CELE_F11A10.7 – RRM domain-containing protein in Caenorhabditis elegans

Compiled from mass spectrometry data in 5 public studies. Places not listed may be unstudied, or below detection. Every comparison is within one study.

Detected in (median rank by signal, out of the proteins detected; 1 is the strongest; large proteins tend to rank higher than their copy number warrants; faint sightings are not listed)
- young adult — no. 600 of 5400 (1 study)
- whole body — no. 1900 of 5100 (3 studies, 1500 to 2500)
- larva — no. 2100 of 3300 (1 study)

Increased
- L3 larvae (exiting dauer) vs dauer larvae — whole daf-2(e1370) mutant Caenorhabditis elegans larvae — quantified only in L3 larva (n=3)
- ncl-1 RNAi vs control RNAi at adult day 6 — whole adult Caenorhabditis elegans worms fed E. coli HT115 — 1.7x (n=5)
- ncl-1 RNAi vs control RNAi at adult day 12 — whole adult Caenorhabditis elegans worms fed E. coli HT115 — 2.1x (n=5)

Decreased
- day 5 vs day 1 of adulthood, wild type — whole adult C. elegans worms — 1.8x (n=4)
- tif-1A RNAi vs control RNAi at adult day 12 — whole adult Caenorhabditis elegans worms fed E. coli HT115 — 1.7x (n=5)
- adult day 12 vs adult day 2, both control RNAi — whole adult Caenorhabditis elegans worms fed E. coli HT115 — 2.6x (n=5)